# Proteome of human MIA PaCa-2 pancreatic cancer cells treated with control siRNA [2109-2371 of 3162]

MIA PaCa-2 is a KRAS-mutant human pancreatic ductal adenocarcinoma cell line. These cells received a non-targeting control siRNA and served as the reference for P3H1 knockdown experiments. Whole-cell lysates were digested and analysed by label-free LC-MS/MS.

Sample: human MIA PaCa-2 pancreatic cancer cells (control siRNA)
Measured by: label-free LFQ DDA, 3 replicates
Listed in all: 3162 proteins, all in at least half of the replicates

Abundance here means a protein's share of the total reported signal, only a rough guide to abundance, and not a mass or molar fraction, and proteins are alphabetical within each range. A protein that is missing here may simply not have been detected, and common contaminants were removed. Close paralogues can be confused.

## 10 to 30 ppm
ATP-binding cassette sub-family F member 3 (ABCF3); Abl interactor 1 (ABI1); Short/branched chain specific acyl-CoA dehydrogenase, mitochondrial (ACADSB); Arf-GAP with coiled-coil, ANK repeat and PH domain-containing protein 2 (ACAP2); Cytoplasmic aconitate hydratase (ACO1); Acyl-coenzyme A thioesterase 1 (ACOT1/ACOT2); Long-chain-fatty-acid--CoA ligase 1 (ACSL1); Long-chain-fatty-acid--CoA ligase 4 (ACSL4); Ferroptosis suppressor protein 1 (AIFM2); GTP:AMP phosphotransferase AK3, mitochondrial (AK3).
AP-3 complex subunit sigma-1 (AP3S1); Acylamino-acid-releasing enzyme (APEH); MICOS complex subunit MIC26 (APOO); MICOS complex subunit MIC27 (APOOL); Armadillo repeat-containing protein 6 (ARMC6); Damage-control phosphatase ARMT1 (ARMT1); cAMP-regulated phosphoprotein 19 (ARPP19); V-type proton ATPase subunit S1 (ATP6AP1); V-type proton ATPase subunit d 1 (ATP6V0D1); Ataxin-2 (ATXN2).
Lipid droplet-regulating VLDL assembly factor AUP1 (AUP1); BRISC and BRCA1-A complex member 1 (BABAM1); Pre-mRNA-splicing factor SPF27 (BCAS2); Biogenesis of lysosome-related organelles complex 1 subunit 2 (BLOC1S2); Golgi-resident adenosine 3',5'-bisphosphate 3'-phosphatase (BPNT2); Lys-63-specific deubiquitinase BRCC36 (BRCC3); Leydig cell tumor 10 kDa protein homolog (C19orf53); Mitochondrial protein C2orf69 (C2orf69); UPF0488 protein C8orf33 (C8orf33); Caveolin-1 (CAV1).
Chromobox protein homolog 5 (CBX5); Coiled-coil domain-containing protein 43 (CCDC43); Coiled-coil domain-containing protein 86 (CCDC86); CD99 antigen (CD99); Cell division cycle protein 20 homolog (CDC20); Pre-mRNA-processing factor 17 (CDC40); Cyclic GMP-AMP synthase (CGAS); Chitinase domain-containing protein 1 (CHID1); Calcineurin B homologous protein 1 (CHP1); Cytosolic iron-sulfur assembly component 2B (CIAO2B).
CDGSH iron-sulfur domain-containing protein 2 (CISD2); Mitochondrial disaggregase (CLPB); N-acylneuraminate cytidylyltransferase (CMAS); Protein CMSS1 (CMSS1); Collagen alpha-2(V) chain (COL5A2); Cleavage and polyadenylation specificity factor subunit 3 (CPSF3); Cleavage and polyadenylation specificity factor subunit 7 (CPSF7); Carnitine O-palmitoyltransferase 2, mitochondrial (CPT2); Cleavage stimulation factor subunit 3 (CSTF3); CTP synthase 2 (CTPS2).
Cullin-4A (CUL4A); Cytochrome b5 (CYB5A); Plasma membrane ascorbate-dependent reductase CYBRD1 (CYBRD1); Lariat debranching enzyme (DBR1); DDRGK domain-containing protein 1 (DDRGK1); Probable ATP-dependent RNA helicase DDX23 (DDX23); ATP-dependent RNA helicase DDX50 (DDX50); Dihydrofolate reductase (DHFR); Pre-mRNA-splicing factor ATP-dependent RNA helicase DHX16 (DHX16); Endoribonuclease Dicer (DICER1).
Disks large homolog 1 (DLG1); Disks large-associated protein 5 (DLGAP5); Dipeptidyl peptidase 3 (DPP3); Developmentally-regulated GTP-binding protein 2 (DRG2); EEF1A lysine methyltransferase 4 (EEF1AKMT4/EEF1AKMT4-ECE2); Ephrin type-A receptor 4 (EPHA4); Epidermal growth factor receptor substrate 15 (EPS15); Persulfide dioxygenase ETHE1, mitochondrial (ETHE1); Exosome complex component RRP46 (EXOSC5); Proteinase-activated receptor 2 (F2RL1).
Fatty acyl-CoA reductase 1 (FAR1); Fermitin family homolog 2 (FERMT2); Lysosomal acid glucosylceramidase (GBA1); Glutaryl-CoA dehydrogenase, mitochondrial (GCDH); Growth hormone-inducible transmembrane protein (GHITM); Golgi apparatus protein 1 (GLG1); Guanine nucleotide-binding protein-like 1 (GNL1); Transcription initiation factor IIB (GTF2B); Transcription initiation factor IIE subunit beta (GTF2E2); Hydroxyacylglutathione hydrolase, mitochondrial (HAGH).
Hyaluronan mediated motility receptor (HMMR); Heat shock 70 kDa protein 4L (HSPA4L); 10 kDa heat shock protein, mitochondrial (HSPE1-MOB4); 17S U2 SnRNP complex component HTATSF1 (HTATSF1); 2-hydroxyacyl-CoA lyase 2 (ILVBL); U3 small nucleolar ribonucleoprotein protein IMP3 (IMP3); Importin-11 (IPO11); Interferon regulatory factor 2-binding protein 2 (IRF2BP2); Interferon regulatory factor 3 (IRF3); Influenza virus NS1A-binding protein (IVNS1ABP).
Bifunctional arginine demethylase and lysyl-hydroxylase JMJD6 (JMJD6); Kinesin-like protein KIF14 (KIF14); GTPase KRas (KRAS); Protein KRI1 homolog (KRI1); Kynurenine--oxoglutarate transaminase 3 (KYAT3); LIM and senescent cell antigen-like-containing domain protein 1 (LIMS1/LIMS2); Lysophospholipase-like protein 1 (LYPLAL1); Mesencephalic astrocyte-derived neurotrophic factor (MANF); Dual specificity mitogen-activated protein kinase kinase 1 (MAP2K1); MAP7 domain-containing protein 1 (MAP7D1).
Methylcrotonoyl-CoA carboxylase subunit alpha, mitochondrial (MCCC1); Mini-chromosome maintenance complex-binding protein (MCMBP); Midasin (MDN1); NADP-dependent malic enzyme (ME1); MTOR-associated protein MEAK7 (MEAK7); Mitofusin-2 (MFN2); Malectin (MLEC); Myelin protein zero-like protein 1 (MPZL1); Methylthioribose-1-phosphate isomerase (MRI1); Large ribosomal subunit protein uL11m (MRPL11).
Large ribosomal subunit protein uL13m (MRPL13); Large ribosomal subunit protein bL17m (MRPL17); Large ribosomal subunit protein uL22m (MRPL22); Large ribosomal subunit protein uL3m (MRPL3); Large ribosomal subunit protein bL32m (MRPL32); Large ribosomal subunit protein mL38 (MRPL38); Large ribosomal subunit protein mL49 (MRPL49); Small ribosomal subunit protein mS25 (MRPS25); Small ribosomal subunit protein mS35 (MRPS35); Small ribosomal subunit protein uS9m (MRPS9).
Metallothionein-1X (MT1X); Mitochondrial carrier homolog 1 (MTCH1); Monofunctional C1-tetrahydrofolate synthase, mitochondrial (MTHFD1L); Poly(A) RNA polymerase, mitochondrial (MTPAP); Diphosphomevalonate decarboxylase (MVD); Major vault protein (MVP); N-alpha-acetyltransferase 25, NatB auxiliary subunit (NAA25); N-alpha-acetyltransferase 35, NatC auxiliary subunit (NAA35); NAD kinase 2, mitochondrial (NADK2); Condensin complex subunit 2 (NCAPH).
Nuclear cap-binding protein subunit 3 (NCBP3); SH2/SH3 adapter protein NCK1 (NCK1); Nucleoporin NDC1 (NDC1); Kinetochore protein NDC80 homolog (NDC80); NADH dehydrogenase [ubiquinone] 1 alpha subcomplex subunit 6 (NDUFA6); NADH dehydrogenase [ubiquinone] iron-sulfur protein 6, mitochondrial (NDUFS6); Negative elongation factor B (NELFB); Ribosome quality control complex subunit NEMF (NEMF); Merlin (NF2); NIF3-like protein 1 (NIF3L1).
Notchless protein homolog 1 (NLE1); Nucleobindin-1 (NUCB1); Nuclear mitotic apparatus protein 1 (NUMA1); Nuclear pore complex protein Nup153 (NUP153); Nuclear pore complex protein Nup160 (NUP160); Nucleoporin NUP35 (NUP35); Prolyl 3-hydroxylase OGFOD1 (OGFOD1); Prolyl 3-hydroxylase 1 (P3H1); Pre-B-cell leukemia transcription factor-interacting protein 1 (PBXIP1); PCI domain-containing protein 2 (PCID2).
Programmed cell death protein 4 (PDCD4); 2',5'-phosphodiesterase 12 (PDE12); Serine/threonine-protein kinase N2 (PKN2); Plakophilin-3 (PKP3); Urokinase-type plasminogen activator (PLAU); Serine/threonine-protein kinase PLK1 (PLK1); Phosphomannomutase 2 (PMM2); Phosphomevalonate kinase (PMVK); DNA polymerase delta subunit 2 (POLD2); Polymerase delta-interacting protein 3 (POLDIP3).
DNA-directed RNA polymerase I subunit RPA2 (POLR1B); DNA-directed RNA polymerase I subunit RPA34 (POLR1G); Phosphopantothenate--cysteine ligase (PPCS); Protein phosphatase 1B (PPM1B); Protein phosphatase 1F (PPM1F); Serine/threonine-protein phosphatase 1 regulatory subunit 10 (PPP1R10); Serine/threonine-protein phosphatase 4 regulatory subunit 2 (PPP4R2); Serine/threonine-protein phosphatase 6 regulatory subunit 3 (PPP6R3); Palmitoyl-protein thioesterase 1 (PPT1); Protein regulator of cytokinesis 1 (PRC1).
Protein arginine N-methyltransferase 3 (PRMT3); Pre-mRNA-splicing factor 38A (PRPF38A); Phosphoribosyl pyrophosphate synthase-associated protein 1 (PRPSAP1); 26S proteasome non-ATPase regulatory subunit 9 (PSMD9); Protein tyrosine phosphatase type IVA 2 (PTP4A2); Tyrosine-protein phosphatase non-receptor type 12 (PTPN12); Putative peptidyl-tRNA hydrolase PTRHD1 (PTRHD1); Pentraxin-related protein PTX3 (PTX3); Periodic tryptophan protein 2 homolog (PWP2); Pyrroline-5-carboxylate reductase 3 (PYCR3).
Partner of Y14 and mago (PYM1); Queuine tRNA-ribosyltransferase catalytic subunit 1 (QTRT1); Ras-related protein Rab-3D (RAB3D/RAB3A); Rab GTPase-activating protein 1 (RABGAP1); Rac GTPase-activating protein 1 (RACGAP1); DNA repair protein RAD50 (RAD50); Rap1 GTPase-GDP dissociation stimulator 1 (RAP1GDS1); RNA-binding protein 15 (RBM15); RNA-binding protein 27 (RBM27); REST corepressor 1 (RCOR1).
Man(5)GlcNAc(2)-PP-dolichol translocation protein RFT1 (RFT1); 2-iminobutanoate/2-iminopropanoate deaminase (RIDA); Serine/threonine-protein kinase RIO2 (RIOK2); E3 ubiquitin-protein ligase RNF14 (RNF14); RNA polymerase II-associated protein 3 (RPAP3); Ribonuclease P protein subunit p30 (RPP30); Ribonuclease P protein subunit p40 (RPP40); Regulation of nuclear pre-mRNA domain-containing protein 1A (RPRD1A); Ribosomal RNA processing protein 36 homolog (RRP36); RNA 3'-terminal phosphate cyclase (RTCA).
U4/U6.U5 tri-snRNP-associated protein 1 (SART1); Protein strawberry notch homolog 1 (SBNO1); Lysosome membrane protein 2 (SCARB2); Saccharopine dehydrogenase-like oxidoreductase (SCCPDH); Stearoyl-CoA desaturase (SCD); Sex comb on midleg-like protein 2 (SCML2); Protein SCO2 homolog, mitochondrial (SCO2); Protein scribble homolog (SCRIB); Protein SDA1 homolog (SDAD1); Stromal cell-derived factor 2-like protein 1 (SDF2L1).
Protein transport protein Sec24A (SEC24A); Septin-10 (SEPTIN10); Actin-histidine N-methyltransferase (SETD3); Endophilin-B2 (SH3GLB2); SHC-transforming protein 1 (SHC1); Serine hydroxymethyltransferase, cytosolic (SHMT1); Superkiller complex protein 8 (SKIC8); Mitochondrial glutamate carrier 1 (SLC25A22); Equilibrative nucleoside transporter 1 (SLC29A1); SWI/SNF-related matrix-associated actin-dependent regulator of chromatin subfamily A member 1 (SMARCA1).
E3 ubiquitin-protein ligase SMURF2 (SMURF2); Synaptosomal-associated protein 29 (SNAP29); Beta-2-syntrophin (SNTB2); Sperm-associated antigen 7 (SPAG7); Kinetochore protein Spc25 (SPC25); Steroid receptor RNA activator 1 (SRA1); Cohesin subunit SA-2 (STAG2); Syntaxin-6 (STX6); SUN domain-containing protein 1 (SUN1); Transcription elongation factor SPT6 (SUPT6H).
Symplekin (SYMPK); Serine/threonine-protein kinase TAO1 (TAOK1); TBC1 domain family member 15 (TBC1D15); Telomeric repeat-binding factor 2-interacting protein 1 (TERF2IP); Testis-expressed protein 10 (TEX10); THO complex subunit 1 (THOC1); THUMP domain-containing protein 1 (THUMPD1); Transmembrane protein 214 (TMEM214); Transmembrane protein 41B (TMEM41B); DNA topoisomerase 2-beta (TOP2B).
Tripeptidyl-peptidase 1 (TPP1); Targeting protein for Xklp2 (TPX2); Thiosulfate sulfurtransferase (TST); Tetratricopeptide repeat protein 4 (TTC4); Tubulin gamma-1 chain (TUBG1/TUBG2); Ubiquitin-conjugating enzyme E2 Q1 (UBE2Q1); Ubiquilin-2 (UBQLN2); E3 UFM1-protein ligase 1 (UFL1); Regulator of nonsense transcripts 3B (UPF3B); Ubiquitin carboxyl-terminal hydrolase 11 (USP11).
Ubiquitin carboxyl-terminal hydrolase 15 (USP15); Ubiquitin carboxyl-terminal hydrolase 9X (USP9X/USP9Y); Probable U3 small nucleolar RNA-associated protein 11 (UTP11); pre-mRNA 3' end processing protein WDR33 (WDR33); WD repeat-containing protein 55 (WDR55); WD repeat-containing protein 74 (WDR74); Serine/threonine-protein kinase WNK1 (WNK1); WW domain-containing transcription regulator protein 1 (WWTR1); DNA repair protein XRCC4 (XRCC4); YTH domain-containing protein 1 (YTHDC1).
3'-5' RNA helicase YTHDC2 (YTHDC2); Zinc finger matrin-type protein 2 (ZMAT2); Cytoplasmic 60S subunit biogenesis factor ZNF622 (ZNF622).